## At2g04690 (Pyridoxamine 5'-phosphate oxidase family protein) in Arabidopsis thaliana

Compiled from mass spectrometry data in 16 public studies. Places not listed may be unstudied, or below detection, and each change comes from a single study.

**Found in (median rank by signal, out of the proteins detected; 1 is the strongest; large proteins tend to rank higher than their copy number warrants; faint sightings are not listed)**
- seed  rank 820 of 7800 (1 study)
- leaf  rank 1100 of 2200 (4 studies, 510 to 1800)
- leaf epidermis  rank 1800 of 3700 (1 study)
- leaf epidermis (Arabidopsis thaliana with Fusarium graminearum)  rank 2000 of 3600 (1 study)
- root  rank 3000 of 7100 (2 studies, 2000 to 3900)
- whole plant  rank 3000 of 4800 (4 studies, 1700 to 4300)

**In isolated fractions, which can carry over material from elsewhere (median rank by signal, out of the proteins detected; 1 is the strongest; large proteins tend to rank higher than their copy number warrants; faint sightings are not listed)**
- leaf apoplast, apoplastic fluid  rank 360 of 1800 (1 study)
- leaf, apoplastic fluid  rank 310 of 1300 (1 study)
- leaf apoplast, apoplastic fluid (Arabidopsis thaliana with Albugo laibachii)  rank 390 of 2000 (1 study)
- leaf apoplast, apoplastic fluid (Arabidopsis thaliana with Albugo candida)  rank 450 of 2000 (1 study)
- seed, monosomes  rank 1100 of 6300 (1 study)

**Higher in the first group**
- leaves of Arabidopsis thaliana; amiNAA10 knockdown vs wild type: 1.6x (n=3)
- leaves of 28-day-old Arabidopsis thaliana plants; pNHP2 line vs wild type: 2x (n=3)
- Arabidopsis thaliana Col-0 plants; carbon starvation vs control with carbon: 6.1x (n=4)
- Arabidopsis thaliana plants; carbon starvation vs control with carbon, in atg5 knockout: 5.2x (n=4)
- Arabidopsis thaliana plants; carbon starvation vs control with carbon, in atg7 knockout: 5.7x (n=4)
- Arabidopsis thaliana plants; carbon starvation vs control with carbon, in atg8 nine-gene mutant: 6.1x (n=4)

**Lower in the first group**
- seeds of Arabidopsis thaliana accession Cvi-0; imbibed (48 h) vs after-ripened seeds, monosomal fraction: 2x (n=3)